== I79_005547 Thioredoxin-like protein 1 in Cricetulus griseus [G3H5G6] ==

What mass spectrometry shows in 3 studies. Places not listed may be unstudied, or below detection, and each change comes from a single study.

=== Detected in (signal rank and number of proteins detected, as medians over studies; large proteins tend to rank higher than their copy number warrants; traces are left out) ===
* CHO-K1 cells; no. 1300 of 4400 (3 studies, 1100 to 1500)
* CHO-K1GS cells; no. 1700 of 4700 (1 study)

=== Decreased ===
* stationary phase (168 h) vs exponential growth phase (96 h) — non-antibody-producing CHO-K1GS cells grown in shake-flask culture — 1.7x (n=4)